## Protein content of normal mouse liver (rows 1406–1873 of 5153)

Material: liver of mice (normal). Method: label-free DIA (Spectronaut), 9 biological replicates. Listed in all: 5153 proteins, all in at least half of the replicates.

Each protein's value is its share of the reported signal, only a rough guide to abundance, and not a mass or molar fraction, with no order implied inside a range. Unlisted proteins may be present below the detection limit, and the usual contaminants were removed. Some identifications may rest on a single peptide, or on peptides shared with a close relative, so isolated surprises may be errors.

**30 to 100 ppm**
Abca6, ATP-binding cassette sub-family A member 6
Abca9, ATP-binding cassette sub-family A member 9
Abcb4, Phosphatidylcholine translocator ABCB4
Abcb7, Iron-sulfur clusters transporter ABCB7, mitochondrial
Abcc2, ATP-binding cassette sub-family C member 2
Abcf1, ATP-binding cassette sub-family F member 1
Acnat2, Acyl-coenzyme A amino acid N-acyltransferase 2
Acot4, Peroxisomal succinyl-coenzyme A thioesterase
Acp6, Lysophosphatidic acid phosphatase type 6
Acsf3, Malonate--CoA ligase ACSF3, mitochondrial
Acss3, Acyl-CoA synthetase short-chain family member 3, mitochondrial
Actr1a, Alpha-centractin
Adi1, Acireductone dioxygenase
Adss2, Adenylosuccinate synthetase isozyme 2
Afg3l2, Mitochondrial inner membrane m-AAA protease component AFG3L2
Afmid, Kynurenine formamidase
Agmo, Alkylglycerol monooxygenase
Agpat3, 1-acyl-sn-glycerol-3-phosphate acyltransferase gamma
Ahcyl2, Putative adenosylhomocysteinase 3
Ahsg, Alpha-2-HS-glycoprotein
Aimp1, Aminoacyl tRNA synthase complex-interacting multifunctional protein 1
Ankzf1, tRNA endonuclease ANKZF1
Ap1g1, AP-1 complex subunit gamma-1
Ap1m1, AP-1 complex subunit mu-1
Ap2a1, AP-2 complex subunit alpha-1
Apmap, Adipocyte plasma membrane-associated protein
Apoa4, Apolipoprotein A-IV
Apoc3, Apolipoprotein C-III
Aprt, Adenine phosphoribosyltransferase
Arfgap2, ADP-ribosylation factor GTPase-activating protein 2
Arhgdib, Rho GDP-dissociation inhibitor 2
Arl1, ADP-ribosylation factor-like protein 1
Arl6ip5, PRA1 family protein 3
Arpc1a, Actin-related protein 2/3 complex subunit 1A
Arpc5l, Actin-related protein 2/3 complex subunit 5-like protein
Arsb, Arylsulfatase B
Aspa, Aspartoacylase
Asph, Aspartyl/asparaginyl beta-hydroxylase
Atg3, Ubiquitin-like-conjugating enzyme ATG3
Atg7, Ubiquitin-like modifier-activating enzyme ATG7
Atl2, Atlastin-2
Atp1b3, Sodium/potassium-transporting ATPase subunit beta-3
Atp5mc2, ATP synthase F(0) complex subunit C2, mitochondrial
Atp6v0d1, V-type proton ATPase subunit d 1
Atp6v1a, V-type proton ATPase catalytic subunit A
Atp8b2, Phospholipid-transporting ATPase ID
Azgp1, Zinc-alpha-2-glycoprotein
Bag3, BAG family molecular chaperone regulator 3
Bche, Cholinesterase
Bcl2l13, Bcl-2-like protein 13
Bgn, Biglycan
Bola1, BolA-like protein 1
Brpf1, Peregrin
Bub3, Mitotic checkpoint protein BUB3
C4b, Complement C4-B
C8g, Complement component C8 gamma chain
Ca14, Carbonic anhydrase 14
Cacybp, Calcyclin-binding protein
Capn2, Calpain-2 catalytic subunit
Capns1, Calpain small subunit 1
Caprin1, Caprin-1
Capza1, F-actin-capping protein subunit alpha-1
Carhsp1, Calcium-regulated heat stable protein 1
Cast, Calpastatin
Ccdc47, PAT complex subunit CCDC47
Ccdc91, Coiled-coil domain-containing protein 91
Ccz1, Vacuolar fusion protein CCZ1 homolog
Cd38, ADP-ribosyl cyclase/cyclic ADP-ribose hydrolase 1
Cdh2, Cadherin-2
Cdk5rap3, CDK5 regulatory subunit-associated protein 3
Cdkn1b, Cyclin-dependent kinase inhibitor 1B
Ceacam1, Cell adhesion molecule CEACAM1
Cers2, Ceramide synthase 2
Cfap54, Cilia- and flagella-associated protein 54
Cfb, Complement factor B
Cfh, Complement factor H
Chchd2, Coiled-coil-helix-coiled-coil-helix domain-containing protein 2
Chil3, Chitinase-like protein 3
Clic1, Chloride intracellular channel protein 1
Clint1, Clathrin interactor 1
Clu, Clusterin
Cmah, Cytidine monophosphate-N-acetylneuraminic acid hydroxylase
Cnbp, CCHC-type zinc finger nucleic acid binding protein
Cnot6, CCR4-NOT transcription complex subunit 6
Cobll1, Cordon-bleu protein-like 1
Col12a1, Collagen alpha-1(XII) chain
Col14a1, Collagen alpha-1(XIV) chain
Col18a1, Collagen alpha-1(XVIII) chain
Col4a1, Collagen alpha-1(IV) chain
Cope, Coatomer subunit epsilon
Cops4, COP9 signalosome complex subunit 4
Coq3, Ubiquinone biosynthesis O-methyltransferase, mitochondrial
Coq6, Ubiquinone biosynthesis monooxygenase COQ6, mitochondrial
Cryzl2, Quinone oxidoreductase-like protein 2
Csde1, Cold shock domain-containing protein E1
Csnk2a1, Casein kinase II subunit alpha
Ctnnb1, Catenin beta-1
Ctsf, Cathepsin F
Ctu2, Cytoplasmic tRNA 2-thiolation protein 2
Cyp3a25, Cytochrome P450 3A25
Cyp51a1, Lanosterol 14-alpha demethylase
Dapk1, Death-associated protein kinase 1
Dazap1, DAZ-associated protein 1
Dcaf10, DDB1- and CUL4-associated factor 10
Dctn2, Dynactin subunit 2
Deptor, DEP domain-containing mTOR-interacting protein
Dhrs11, Dehydrogenase/reductase SDR family member 11
Dhrs7, Dehydrogenase/reductase SDR family member 7
Dhx15, ATP-dependent RNA helicase DHX15
Dicer1, Endoribonuclease Dicer
Dnajc11, DnaJ homolog subfamily C member 11
Dnm1l, Dynamin-1-like protein
Dnm2, Dynamin-2
Dnttip2, Deoxynucleotidyltransferase terminal-interacting protein 2
Dock7, Dedicator of cytokinesis protein 7
Dock8, Dedicator of cytokinesis protein 8
Dpm1, Dolichol-phosphate mannosyltransferase subunit 1
Dpp7, Dipeptidyl peptidase 2
Dpysl2, Dihydropyrimidinase-related protein 2
Dst, Dystonin
Dusp3, Dual specificity protein phosphatase 3
Edf1, Endothelial differentiation-related factor 1
Eefsec, Selenocysteine-specific elongation factor
Efhd2, EF-hand domain-containing protein D2
Eif1ax, Eukaryotic translation initiation factor 1A, X-chromosomal
Eif1b, Eukaryotic translation initiation factor 1b
Eif2a, Eukaryotic translation initiation factor 2A
Eif2s3x, Eukaryotic translation initiation factor 2 subunit 3, X-linked
Eif3f, Eukaryotic translation initiation factor 3 subunit F
Eif3i, Eukaryotic translation initiation factor 3 subunit I
Eif3k, Eukaryotic translation initiation factor 3 subunit K
Eif4g2, Eukaryotic translation initiation factor 4 gamma 2
Eln, Elastin
Eloc, Elongin-C
Emc1, ER membrane protein complex subunit 1
Emc2, ER membrane protein complex subunit 2
Emc3, ER membrane protein complex subunit 3
Emc4, ER membrane protein complex subunit 4
Endog, Endonuclease G, mitochondrial
Erlin2, Erlin-2
Etf1, Eukaryotic peptide chain release factor subunit 1
Etnppl, Ethanolamine-phosphate phospho-lyase
Eva1b/Eva1a, Protein eva-1 homolog B
F11r, Junctional adhesion molecule A
Fads2, Acyl-CoA 6-desaturase
FAM120A, Constitutive coactivator of PPAR-gamma-like protein 1
Fam136a, Protein FAM136A
Fam210a, Protein FAM210A
Fam50a, Protein FAM50A
Fam98a, Protein FAM98A
Fcgr2, Low affinity immunoglobulin gamma Fc region receptor II
Fcgrt, IgG receptor FcRn large subunit p51
Fermt2, Fermitin family homolog 2
Fggy, FGGY carbohydrate kinase domain-containing protein
Fitm2, Acyl-coenzyme A diphosphatase FITM2
Fkbp3, Peptidyl-prolyl cis-trans isomerase FKBP3
Fkbp8, Peptidyl-prolyl cis-trans isomerase FKBP8
Flad1, FAD synthase
Gaa, Lysosomal alpha-glucosidase
Gak, Cyclin-G-associated kinase
Gale, UDP-glucose 4-epimerase
Galnt2, Polypeptide N-acetylgalactosaminyltransferase 2
Galt, Galactose-1-phosphate uridylyltransferase
Gch1, GTP cyclohydrolase 1
Gcn1, Stalled ribosome sensor GCN1
Gfer, FAD-linked sulfhydryl oxidase ALR
Gfm1, Elongation factor G, mitochondrial
Gfus, GDP-L-fucose synthase
Glb1, Beta-galactosidase
Gm2a, Ganglioside GM2 activator
Gna11, Guanine nucleotide-binding protein subunit alpha-11
Gnai2, Guanine nucleotide-binding protein G(i) subunit alpha-2
Gorasp2, Golgi reassembly-stacking protein 2
Gps1, COP9 signalosome complex subunit 1
Gsn, Gelsolin
Gspt1, Eukaryotic peptide chain release factor GTP-binding subunit ERF3A
Gstm5, Glutathione S-transferase Mu 5
H1-5, Histone H1.5
H2-Q10, H-2 class I histocompatibility antigen, Q10 alpha chain
H2-T23, H-2 class I histocompatibility antigen, D-37 alpha chain
Hars1, Histidine--tRNA ligase, cytoplasmic
Hdhd5, Haloacid dehalogenase-like hydrolase domain-containing 5
Higd1a, HIG1 domain family member 1A, mitochondrial
Hk1, Hexokinase-1
Hmga1, High mobility group protein HMG-I/HMG-Y
Hmgcs1, Hydroxymethylglutaryl-CoA synthase, cytoplasmic
Hmgn5, High mobility group nucleosome-binding domain-containing protein 5
Hnrnph2, Heterogeneous nuclear ribonucleoprotein H2
Hp1bp3, Heterochromatin protein 1-binding protein 3
Hsd17b7, 3-keto-steroid reductase/17-beta-hydroxysteroid dehydrogenase 7
Hspa4l, Heat shock 70 kDa protein 4L
Hspb8, Heat shock protein beta-8
Htatip2, Protein HTATIP2
Ier3ip1, Immediate early response 3-interacting protein 1
Ighg1, Ig gamma-1 chain C region secreted form
Igkv5-48, Immunoglobulin kappa variable 5-48
Ilk, Scaffold protein ILK
Irgm1, Immunity-related GTPase family M protein 1
Isg15, Ubiquitin-like protein ISG15
Itga6, Integrin alpha-6
Itgb1, Integrin beta-1
Itih1, Inter-alpha-trypsin inhibitor heavy chain H1
Itih2, Inter-alpha-trypsin inhibitor heavy chain H2
Itih4, Inter alpha-trypsin inhibitor, heavy chain 4
Jchain, Immunoglobulin J chain
Kdm1a, Lysine-specific histone demethylase 1A
Khdrbs1, KH domain-containing, RNA-binding, signal transduction-associated protein 1
Kpna3, Importin subunit alpha-4
Kpnb1, Importin subunit beta-1
Krr1, KRR1 small subunit processome component homolog
Lamp1, Lysosome-associated membrane glycoprotein 1
Lars1, Leucine--tRNA ligase, cytoplasmic
Lgals3bp, Galectin-3-binding protein
Lgmn, Legumain
Lhpp, Phospholysine phosphohistidine inorganic pyrophosphate phosphatase
Lima1, LIM domain and actin-binding protein 1
Lpp, Lipoma-preferred partner homolog
Lrp1, Prolow-density lipoprotein receptor-related protein 1
Lrpap1, Alpha-2-macroglobulin receptor-associated protein
Lsm3, U6 snRNA-associated Sm-like protein LSm3
Lyplal1, Lysophospholipase-like protein 1
Lyrm4, LYR motif-containing protein 4
Man1a1, Mannosyl-oligosaccharide 1,2-alpha-mannosidase IA
Man2b1, Lysosomal alpha-mannosidase
Maoa, Amine oxidase [flavin-containing] A
Mapk1, Mitogen-activated protein kinase 1
Mars1, Methionine--tRNA ligase, cytoplasmic
Mat2a, S-adenosylmethionine synthase isoform type-2
Mat2b, Methionine adenosyltransferase 2 subunit beta
Matr3, Matrin-3
Mbl1, Mannose-binding protein A
Mbl2, Mannose-binding protein C
Mcfd2, Multiple coagulation factor deficiency protein 2 homolog
Mcts1, Malignant T-cell-amplified sequence 1
Mgst3, Glutathione S-transferase 3, mitochondrial
Mia2, Melanoma inhibitory activity protein 2
Mia3, Transport and Golgi organization protein 1 homolog
Mmp14, Matrix metalloproteinase-14
Mpdu1, Mannose-P-dolichol utilization defect 1 protein
Mrc1, Macrophage mannose receptor 1
Mrpl12, Large ribosomal subunit protein bL12m
Mrpl37, Large ribosomal subunit protein mL37
Mrps23, Small ribosomal subunit protein mS23
Mrps28, Small ribosomal subunit protein bS1m
Mrps34, Small ribosomal subunit protein mS34
Msh6, DNA mismatch repair protein Msh6
mt-Co3, Cytochrome c oxidase subunit 3
Mtnd4, NADH-ubiquinone oxidoreductase chain 4
Mtnd5, NADH-ubiquinone oxidoreductase chain 5
Mtpn, Myotrophin
Mtx2, Metaxin-2
Mup17, Major urinary protein 17
Mvd, Diphosphomevalonate decarboxylase
Mydgf, Myeloid-derived growth factor
Myg1, MYG1 exonuclease
Myh14, Myosin-14
Myl1/Myl3, Myosin light chain 1/3, skeletal muscle isoform
Myo1c, Unconventional myosin-Ic
Myo9b, Unconventional myosin-IXb
Nags, N-acetylglutamate synthase, mitochondrial
Nap1l1, Nucleosome assembly protein 1-like 1
Napsa, Napsin-A
Nat8f5, Probable N-acetyltransferase family 8 member 5
Naxd, ATP-dependent (S)-NAD(P)H-hydrate dehydratase
Ncln, BOS complex subunit NCLN
Ndufa1, NADH dehydrogenase [ubiquinone] 1 alpha subcomplex subunit 1
Ndufs6, NADH dehydrogenase [ubiquinone] iron-sulfur protein 6, mitochondrial
Nfia, Nuclear factor 1 A-type
Nhsl1, NHS-like protein 1
Nmt1, Glycylpeptide N-tetradecanoyltransferase 1
Nop56, Nucleolar protein 56
Nop58, Nucleolar protein 58
Npepl1, Probable aminopeptidase NPEPL1
Nploc4, Nuclear protein localization protein 4 homolog
Nsdhl, Sterol-4-alpha-carboxylate 3-dehydrogenase, decarboxylating
Nsf, Vesicle-fusing ATPase
Nsfl1c, NSFL1 cofactor p47
Nt5c3b, 7-methylguanosine phosphate-specific 5'-nucleotidase
Nucb1, Nucleobindin-1
Nudc, Nuclear migration protein nudC
Nudt12, NAD-capped RNA hydrolase NUDT12
Nudt19, Acyl-coenzyme A diphosphatase NUDT19
Nutf2, Nuclear transport factor 2
Opa1, Dynamin-like GTPase OPA1, mitochondrial
Osbp, Oxysterol-binding protein 1
Osbpl1a, Oxysterol-binding protein-related protein 1
Oxsr1, Serine/threonine-protein kinase OSR1
Pacsin2, Protein kinase C and casein kinase substrate in neurons protein 2
Pacsin3, Protein kinase C and casein kinase II substrate protein 3
Pafah1b1, Platelet-activating factor acetylhydrolase IB subunit beta
Pals2, Protein PALS2
Pank4, 4'-phosphopantetheine phosphatase
Paxbp1, PAX3- and PAX7-binding protein 1
Pcbd2, Pterin-4-alpha-carbinolamine dehydratase 2
Pctp, Phosphatidylcholine transfer protein
Pdap1, 28 kDa heat- and acid-stable phosphoprotein
Pdhx, Pyruvate dehydrogenase protein X component, mitochondrial
Pdlim1, PDZ and LIM domain protein 1
Pds5a, Sister chromatid cohesion protein PDS5 homolog A
Pepd, Xaa-Pro dipeptidase
Pex16, Peroxisomal membrane protein PEX16
Pex19, Peroxisomal biogenesis factor 19
Pex26, Peroxisome assembly protein 26
Pgm3, Phosphoacetylglucosamine mutase
Pgp, Glycerol-3-phosphate phosphatase
Phka1, Phosphorylase b kinase regulatory subunit alpha, skeletal muscle isoform
Phyhd1, Phytanoyl-CoA dioxygenase domain-containing protein 1
Picalm, Phosphatidylinositol-binding clathrin assembly protein
Pigr, Polymeric immunoglobulin receptor
Pitpnb, Phosphatidylinositol transfer protein beta isoform
Pitrm1, Presequence protease, mitochondrial
Plbd1, Phospholipase B-like 1
Ppcs, Phosphopantothenate--cysteine ligase
Ppp1cb, Serine/threonine-protein phosphatase PP1-beta catalytic subunit
Ppp1r7, Protein phosphatase 1 regulatory subunit 7
Ppp4r4, Serine/threonine-protein phosphatase 4 regulatory subunit 4
Ppt1, Palmitoyl-protein thioesterase 1
Prelp, Prolargin
Prkacb, cAMP-dependent protein kinase catalytic subunit beta
Prkar1a, cAMP-dependent protein kinase type I-alpha regulatory subunit
Prpf18, Pre-mRNA-splicing factor 18
Prpf19, Pre-mRNA-processing factor 19
Prpsap1, Phosphoribosyl pyrophosphate synthase-associated protein 1
Prrc1, Protein PRRC1
Psmb10, Proteasome subunit beta type-10
Psmd5, 26S proteasome non-ATPase regulatory subunit 5
Ptbp3, Polypyrimidine tract-binding protein 3
Ptpn6, Tyrosine-protein phosphatase non-receptor type 6
Ptrh2, Peptidyl-tRNA hydrolase 2, mitochondrial
Pxmp2, Peroxisomal membrane protein 2
Pxmp4, Peroxisomal membrane protein 4
Pycr3, Pyrroline-5-carboxylate reductase 3
Rab1b, Ras-related protein Rab-1B
Rab43, Ras-related protein Rab-43
Rab6a, Ras-related protein Rab-6A
Rab9a, Ras-related protein Rab-9A
Ranbp1, Ran-specific GTPase-activating protein
Rap1a, Ras-related protein Rap-1A
Rapgef4, Rap guanine nucleotide exchange factor 4
Rbbp7, Histone-binding protein RBBP7
Rbm14, RNA-binding protein 14
Rbm8a, RNA-binding protein 8A
Rdh11, Retinol dehydrogenase 11
Rhob, Rho-related GTP-binding protein RhoB
Rmdn2, Regulator of microtubule dynamics protein 2
Rras, Ras-related protein R-Ras
Rsu1, Ras suppressor protein 1
Rtn1, Reticulon-1
Rtn3, Reticulon-3
RTRAF, RNA transcription, translation and transport factor protein
S100a9, Protein S100-A9
Safb, Scaffold attachment factor B1
Samhd1, Deoxynucleoside triphosphate triphosphohydrolase SAMHD1
Sarnp, SAP domain-containing ribonucleoprotein
Sbds, Ribosome maturation protein SBDS
Scarb1, Scavenger receptor class B member 1
Scd1, Acyl-CoA desaturase 1
Scfd1, Sec1 family domain-containing protein 1
Sco1, Protein SCO1 homolog, mitochondrial
Scrn3, Secernin-3
Selenoi, Ethanolaminephosphotransferase 1
Selenot, Thioredoxin reductase-like selenoprotein T
Sephs1, Selenide, water dikinase 1
Sepsecs, O-phosphoseryl-tRNA(Sec) selenium transferase
Septin2, Septin-2
Septin7, Septin-7
Septin9, Septin-9
Serpinb1a, Leukocyte elastase inhibitor A
Serpinf2, Alpha-2-antiplasmin
Sf3b1, Splicing factor 3B subunit 1
Sf3b3, Splicing factor 3B subunit 3
Sfxn5, Sideroflexin-5
Sharpin, Sharpin
Sigmar1, Sigma non-opioid intracellular receptor 1
Slc16a1, Monocarboxylate transporter 1
Slc22a1, Solute carrier family 22 member 1
Slc25a12, Electrogenic aspartate/glutamate antiporter SLC25A12, mitochondrial
Slc26a1, Sulfate anion transporter 1
Slc29a1, Equilibrative nucleoside transporter 1
Slc38a4, Sodium-coupled neutral amino acid transporter 4
Slc4a4, Electrogenic sodium bicarbonate cotransporter 1
Slc6a12, Sodium- and chloride-dependent betaine transporter
Slco1a4, Solute carrier organic anion transporter family member 1A4
Slirp, SRA stem-loop-interacting RNA-binding protein, mitochondrial
Smap, Small acidic protein
Smg7, Nonsense-mediated mRNA decay factor SMG7
Snrnp70, U1 small nuclear ribonucleoprotein 70 kDa
Snrpe, Small nuclear ribonucleoprotein E
Snrpf, Small nuclear ribonucleoprotein F
Snx2, Sorting nexin-2
Snx5, Sorting nexin-5
Soat2, Sterol O-acyltransferase 2
Sorbs2, Sorbin and SH3 domain-containing protein 2
Spcs1, Signal peptidase complex subunit 1
Spcs3, Signal peptidase complex subunit 3
Spryd4, SPRY domain-containing protein 4
Sri, Sorcin
Srp54, Signal recognition particle subunit SRP54
Srp68, Signal recognition particle subunit SRP68
Srp9, Signal recognition particle 9 kDa protein
Srpra, Signal recognition particle receptor subunit alpha
Srprb, Signal recognition particle receptor subunit beta
Ssb, Lupus La protein homolog
Stard5, StAR-related lipid transfer protein 5
Stat1, Signal transducer and activator of transcription 1
Steap4, Metalloreductase STEAP4
Strap, Serine-threonine kinase receptor-associated protein
Sts, Steryl-sulfatase
Sub1, Activated RNA polymerase II transcriptional coactivator p15
Sugct, Succinyl-CoA:glutarate CoA-transferase
Sult1b1, Sulfotransferase 1B1
Syne1, Nesprin-1
Sypl1, Synaptophysin-like protein 1
Taco1, Translational activator of cytochrome c oxidase 1
Tapbp, Tapasin
Tbca, Tubulin-specific chaperone A
Tfam, Transcription factor A, mitochondrial
Thop1, Thimet oligopeptidase
Thrap3, Thyroid hormone receptor-associated protein 3
Timm17b, Mitochondrial import inner membrane translocase subunit Tim17-B
Timm50, Mitochondrial import inner membrane translocase subunit TIM50
Tinagl1, Tubulointerstitial nephritis antigen-like
Tlr13, Toll-like receptor 13
Tm9sf3, Transmembrane 9 superfamily member 3
Tma7, Translation machinery-associated protein 7
Tmbim6, Bax inhibitor 1
Tmed4, Transmembrane emp24 domain-containing protein 4
Tmem109, Voltage-gated monoatomic cation channel TMEM109
Tmem135, Transmembrane protein 135
Tmem53, Transmembrane protein 53
Tmpo, Lamina-associated polypeptide 2, isoforms alpha/zeta
Tmsb10, Thymosin beta-10
Tmtc3, Protein O-mannosyl-transferase TMTC3
Tmx1, Thioredoxin-related transmembrane protein 1
Tomm20, Mitochondrial import receptor subunit TOM20 homolog
Tomm40, Mitochondrial import receptor subunit TOM40 homolog
Top1, DNA topoisomerase 1
Tor1aip2, Torsin-1A-interacting protein 2
Tpm1, Tropomyosin alpha-1 chain
Tpm4, Tropomyosin alpha-4 chain
Tram1, Translocating chain-associated membrane protein 1
Trmt2a, tRNA (uracil-5-)-methyltransferase homolog A
Tsn, Translin
Tspo, Translocator protein
Tuba8, Tubulin alpha-8 chain
Tubgcp2, Gamma-tubulin complex component 2
Txndc12, Thioredoxin domain-containing protein 12
Txnrd2, Thioredoxin reductase 2, mitochondrial
Tymp, Thymidine phosphorylase
U2af1, Splicing factor U2AF 35 kDa subunit
U2af2, Splicing factor U2AF 65 kDa subunit
U2surp, U2 snRNP-associated SURP motif-containing protein
Ube2k, Ubiquitin-conjugating enzyme E2 K
Ubqln1, Ubiquilin-1
Ubxn1, UBX domain-containing protein 1
Ufc1, Ubiquitin-fold modifier-conjugating enzyme 1
Ufl1, E3 UFM1-protein ligase 1
Ufm1, Ubiquitin-fold modifier 1
Umps, Uridine 5'-monophosphate synthase
Upf1, Regulator of nonsense transcripts 1
Urad, 2-oxo-4-hydroxy-4-carboxy-5-ureidoimidazoline decarboxylase
Vps29, Vacuolar protein sorting-associated protein 29
Vps37b, Vacuolar protein sorting-associated protein 37B
Wdr11, WD repeat-containing protein 11
Wfs1, Wolframin
Yars1, Tyrosine--tRNA ligase, cytoplasmic
Ybx3, Y-box-binding protein 3
Zscan21, Zinc finger and SCAN domain-containing protein 21